== NME3, Nucleoside diphosphate kinase in Sus scrofa ==

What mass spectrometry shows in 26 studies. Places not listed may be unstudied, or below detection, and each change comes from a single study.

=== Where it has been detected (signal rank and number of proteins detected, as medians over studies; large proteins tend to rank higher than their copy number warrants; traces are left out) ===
heart left ventricle: no. 440 of 3500 (1 study)
glomerulus: no. 280 of 1400 (1 study)
right atrium: no. 580 of 5200 (1 study)
left atrium: no. 710 of 5200 (1 study)
left ventricle: no. 750 of 5000 (1 study)
airway leukocytes: no. 530 of 2400 (1 study)
right ventricle: no. 780 of 5000 (1 study)
ileum: no. 680 of 3300 (1 study)
distal colon: no. 700 of 3200 (1 study)
kidney: no. 720 of 3300 (1 study)
jejunum: no. 790 of 3500 (1 study)
duodenum: no. 860 of 3500 (1 study)
longissimus dorsi muscle: no. 1000 of 5100 (1 study)
pancreatic ductal organoids: no. 1400 of 8300 (1 study)
lung lower lobe: no. 940 of 3200 (1 study)
pancreas: no. 1400 of 6500 (2 studies, 1000 to 1700)
heart: no. 850 of 2400 (1 study)
jejunum (Sus scrofa domesticus with Porcine epidemic diarrhea virus): no. 640 of 1300 (1 study)
lung upper lobe: no. 980 of 2900 (1 study)
artery: no. 840 of 2100 (1 study)
breast: no. 890 of 2200 (1 study)
jejunum: no. 700 of 1300 (1 study)
liver: no. 1300 of 3700 (2 studies, 800 to 1800)
lung: no. 1400 of 4200 (2 studies, 590 to 2200)
stomach fundus: no. 1100 of 2400 (1 study)
stomach pylorus: no. 1300 of 3000 (1 study)
anterior pituitary cells: no. 1900 of 6400 (1 study)
lung: no. 1600 of 4600 (1 study)
cecum: no. 1500 of 3500 (1 study)
granulosa cells: no. 1600 of 3700 (2 studies, 1500 to 1700)
pituitary gland: no. 2100 of 6400 (1 study)
endometrium: no. 2300 of 5100 (1 study)
proximal colon: no. 2300 of 3500 (1 study)
caudate nucleus: no. 2800 of 5100 (1 study)
cerebral cortex: no. 2800 of 4600 (1 study)

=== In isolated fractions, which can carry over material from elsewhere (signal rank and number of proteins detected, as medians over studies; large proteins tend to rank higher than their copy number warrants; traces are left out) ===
liver, cytosol: no. 160 of 1300 (1 study)
kidney, cytosol: no. 200 of 1600 (1 study)

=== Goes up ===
abdominal sepsis with early APRV vs sham laparotomy [blood plasma of female Yorkshire pigs depleted of abundant proteins, 36 h into the experiment]: 2.4x (n=4)